## Cmip (C-Maf-inducing protein) in Mus musculus

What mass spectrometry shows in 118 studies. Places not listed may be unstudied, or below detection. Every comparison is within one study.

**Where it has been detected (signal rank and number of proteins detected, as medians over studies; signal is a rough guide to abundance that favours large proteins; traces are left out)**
- pancreatic epithelial cells  rank 1600 of 5400 (1 study)
- primary neurons  rank 2700 of 9200 (1 study)
- embryo head  rank 2500 of 7400 (1 study)
- cortical neurons (Mus musculus with West Nile virus)  rank 2100 of 4800 (1 study)
- spinal cord macrophages  rank 2800 of 8400 (1 study)
- bone marrow neutrophils  rank 2200 of 4200 (1 study)
- hippocampal neurons  rank 2800 of 7300 (2 studies, 2600 to 3000)
- bone marrow inflammatory monocytes  rank 2800 of 6700 (1 study)
- cortex  rank 2800 of 6700 (1 study)
- cerebral cortex  rank 2800 of 6800 (6 studies, 2300 to 3200)
- microglia  rank 3200 of 8500 (2 studies, 1600 to 4900)
- cultured hippocampal neurons  rank 2400 of 4400 (1 study)
- natural killer cells  rank 2500 of 4600 (2 studies, 1800 to 3200)
- hippocampus  rank 3100 of 6700 (11 studies, middle half 3000 to 3400)
- cortical neurons  rank 3000 of 6500 (4 studies, 2900 to 3100)
- hypothalamus  rank 3100 of 6700 (4 studies, 2500 to 3500)
- striatum  rank 3100 of 6500 (3 studies, 2900 to 3900)
- prefrontal cortex  rank 3100 of 6200 (3 studies, 280 to 3900)
- dorsal root ganglion  rank 3800 of 8800 (2 studies, 3000 to 4500)
- thalamus  rank 3800 of 8800 (1 study)
- retina  rank 3300 of 6000 (2 studies, 2900 to 3700)
- colon epithelial cells  rank 3700 of 7700 (1 study)
- Hoxb8-derived neutrophils  rank 2700 of 3900 (1 study)
- cytotoxic T cells  rank 3500 of 6300 (2 studies, 3400 to 3600)
- bone marrow-derived macrophages  rank 3900 of 7800 (1 study)
- gonadal white adipocytes  rank 3800 of 7600 (1 study)
- lung neutrophils  rank 2900 of 4200 (1 study)
- brain  rank 3600 of 6600 (17 studies, middle half 3300 to 4100)
- embryonic cerebral cortex  rank 3500 of 6200 (2 studies, 3100 to 3900)
- dentate gyrus  rank 3100 of 4700 (1 study)
- embryonic stem cells  rank 3800 of 7200 (2 studies, 3500 to 4200)
- AML cells  rank 3500 of 5600 (1 study)
- pancreatic islets  rank 4300 of 8500 (2 studies, 4100 to 4500)
- immortalized macrophages  rank 3300 of 4900 (1 study)
- B cells  rank 4100 of 7500 (1 study)
- subcutaneous adipose tissue  rank 4400 of 8700 (1 study)
- iKras PDAC cells  rank 3400 of 5100 (1 study)
- spinal cord stem cell cultures  rank 4300 of 7700 (1 study)
- NIH-3T3 cells  rank 4100 of 6800 (1 study)
- intestine  rank 4400 of 8000 (1 study)
- midbrain  rank 3500 of 5100 (1 study)
- N9 microglia  rank 4000 of 6300 (1 study)
- visceral adipose tissue  rank 4700 of 8700 (1 study)
- mast cells  rank 4100 of 6600 (1 study)
- NSC-34 cells  rank 4100 of 6300 (1 study)
- MutuDC cells  rank 4100 of 6400 (1 study)
- lung  rank 4800 of 8800 (2 studies, 3400 to 6300)
- blood progenitor cells  rank 4700 of 8300 (1 study)
- cortical astrocytes  rank 4200 of 6500 (1 study)
- cerebellum  rank 4000 of 6000 (1 study)
- ML-1 cells  rank 4400 of 7000 (1 study)
- pancreatic cancer cells  rank 4400 of 7100 (1 study)
- glomeruli  rank 5300 of 9700 (1 study)
- blood myeloid cells  rank 4200 of 6000 (1 study)
- Hepa 1-6 cells  rank 4800 of 7800 (1 study)
- podocytes  rank 4700 of 7400 (1 study)
- peritoneal macrophages  rank 4500 of 6800 (1 study)
- CD8+ T cells  rank 4600 of 6900 (3 studies, 4300 to 4800)
- kidney  rank 4900 of 7400 (5 studies, 4200 to 5100)
- CD4+ T cells  rank 4900 of 7100 (1 study)
- hepatoma cells  rank 5400 of 8600 (1 study)
- kidney glomerulus  rank 5600 of 8800 (1 study)
- MIN6 cells  rank 5500 of 8300 (1 study)
- T cells  rank 5200 of 7400 (1 study)
- liver  rank 6400 of 11000 (1 study)
- IMG microglial cells  rank 5700 of 8100 (1 study)

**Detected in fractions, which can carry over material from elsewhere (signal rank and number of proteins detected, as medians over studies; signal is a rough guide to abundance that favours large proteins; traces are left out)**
- B16-F1 cells, extracellular vesicles  rank 270 of 1500 (1 study)
- B16-F1R2 cells, extracellular vesicles  rank 360 of 1500 (1 study)
- B16-F10 cells, extracellular vesicles  rank 430 of 1500 (1 study)

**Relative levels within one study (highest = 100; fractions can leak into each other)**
- cerebral cortex 100, hippocampus 86, cerebellum 48
- brain 100, kidney 85, liver 46
- dorsal root ganglion 100, dorsal spinal cord 90, sciatic nerve 31, paw skin 29
- olfactory bulb 100, frontal cortex 96, striatum 84, septum 78, down to cerebellum 42

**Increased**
- CD3/CD28 activation for 48 h vs non-stimulated, empty vector — primary CD4+ T cells from mice transduced with an empty vector — 2x (n=4)
- day 3 vs day 0 of reprogramming, wild-type — mouse embryonic fibroblasts and early iPSC colonies during reprogramming with Yamanaka factors — 3.2x (n=3)
- day 3 vs day 0 of reprogramming, CYLD-deficient — mouse embryonic fibroblasts and early iPSC colonies during reprogramming with Yamanaka factors — 2.5x (n=3)
- 48 h vs 0 h — mouse embryonic stem cell-derived gastruloids — quantified only in 48 h (n=3)
- Foxn1 overexpression vs GFP control, both in normoxia — cultured mouse keratinocytes co-cultured with dermal fibroblasts — 1.8x
- 4 weeks vs 1 week of age — kidney of C57BL/6J mice — 1.5x (n=10)
- IgE and IL-4 vs untreated — cultured primary mouse mast cells — 1.6x (n=4)
- IL-4 and IL-33 vs untreated — cultured primary mouse mast cells — 1.9x (n=4)
- IgE, IL-4 and IL-33 vs untreated — cultured primary mouse mast cells — 1.7x (n=4)
- bafilomycin A1 vs mock — MutuDC dendritic cell line from mouse — 1.8x (n=3)
- E15.5 vs E14 — neocortex lysate of CD-1 mice — 1.9x (n=3)

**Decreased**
- 200 nM halofuginone (5 h) vs untreated, in eIF2α A/A cells — mouse embryonic fibroblasts with non-phosphorylatable eIF2α (S51A, A/A) — 1.5x (n=2)
- ischemia-reperfusion injury vs sham, both on control diet — kidney of male mice — 1.6x (n=3)
- IRE1 knockout vs wild type — murine T cells — 1.6x (n=3)

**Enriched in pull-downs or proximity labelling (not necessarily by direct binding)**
- TMEM192-3xHA anti-HA LysoIP vs untagged background, cells expressing human APOE4 — anti-HA lysosome immunoprecipitates from mouse Neuro-2a neuroblastoma cells — 23x (n=3)

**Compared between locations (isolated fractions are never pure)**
- cerebellum vs frontal cortex — Mus musculus — 2.2x lower (n=8)
- kidney vs liver, ZT10 — Mus musculus nuclear extract — 3.7x higher (n=3)
- liver vs brain — Mus musculus — 2.2x lower (n=2)

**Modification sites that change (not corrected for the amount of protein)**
- S349 phosphorylation (Q9D486): dexamethasone vs untreated, both insulin-stimulated — mouse 3T3-L1 adipocytes differentiated in culture — 1.6x lower (n=4)
- S349 phosphorylation (Q9D486): dexamethasone vs untreated, both unstimulated — mouse 3T3-L1 adipocytes differentiated in culture — 1.8x lower (n=4)
- S349 phosphorylation (Q9D486): MEK inhibitor vs DMSO — mouse Ba/F3 pro-B cells expressing JAK2 V617F — quantified only in DMSO (n=4)
- S377 phosphorylation (Q9D486): insulin (100 nM, 10 min) vs no insulin, in control cells — mouse 3T3-L1 adipocytes differentiated in culture — 1.8x higher (n=6)
- S377 phosphorylation (Q9D486): HBSS starvation (1 h) vs fed DMEM, in ULK1-re-expressing cells — ULK1/ULK2 double knockout mouse embryonic fibroblasts — 2x lower (n=5)
- T417 phosphorylation (Q9D486): dexamethasone vs untreated, both unstimulated — mouse 3T3-L1 adipocytes differentiated in culture — 3.1x higher (n=4)